== Bacillus subtilis Uncharacterized protein YfhH (yfhH) ==

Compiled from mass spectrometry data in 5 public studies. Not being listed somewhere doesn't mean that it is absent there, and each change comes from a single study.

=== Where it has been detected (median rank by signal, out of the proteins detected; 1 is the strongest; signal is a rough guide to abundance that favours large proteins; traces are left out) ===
cultured cells: #920 of 1800 (4 studies, 490 to 1500)
pellicle biofilm: #1300 of 2500 (1 study)

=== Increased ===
Bacillus subtilis PY79 cells with clean deletion of rsbRA-rsbS and all other stressosome components; 3% ethanol (60 min) vs untreated, in stressosome deletion strain: 1.8x (n=3)
Bacillus subtilis PY79 cells with stop codons in rsbRA and rsbS and deletion of other stressosome components; 3% ethanol (60 min) vs untreated, in rsbRA/rsbS stop-codon strain: 1.7x (n=3)